# Danio rerio pdha1a Pyruvate dehydrogenase E1 component subunit alpha

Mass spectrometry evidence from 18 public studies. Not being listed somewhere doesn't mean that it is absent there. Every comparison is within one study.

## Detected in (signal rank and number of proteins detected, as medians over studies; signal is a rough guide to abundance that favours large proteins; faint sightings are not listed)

- ventricle: #96 of 5000 (1 study)
- atrium: #130 of 5300 (1 study)
- heart atrium: #60 of 830 (1 study)
- heart: #110 of 1200 (1 study)
- larva: #290 of 3700 (2 studies, 180 to 400)
- larval trunk: #360 of 5700 (1 study)
- heart ventricle: #110 of 440 (1 study)
- medulla oblongata: #150 of 580 (1 study)
- tectum and habenula: #180 of 720 (1 study)
- eye: #290 of 1700 (2 studies, 230 to 350)
- sperm: #500 of 4700 (1 study)
- liver: #460 of 3000 (2 studies, 380 to 540)
- telencephalon: #260 of 700 (1 study)
- PAC2 cells: #890 of 6400 (1 study)
- testis: #550 of 1100 (1 study)
- endothelial cells: #760 of 2000 (1 study)
- embryo: #980 of 2700 (2 studies, 860 to 1100)

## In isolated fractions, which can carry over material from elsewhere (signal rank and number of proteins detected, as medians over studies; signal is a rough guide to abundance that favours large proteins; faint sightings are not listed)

- retina photoreceptors, outer segments: #45 of 1000 (1 study)
- skeletal muscle, mitochondria: #180 of 1100 (1 study)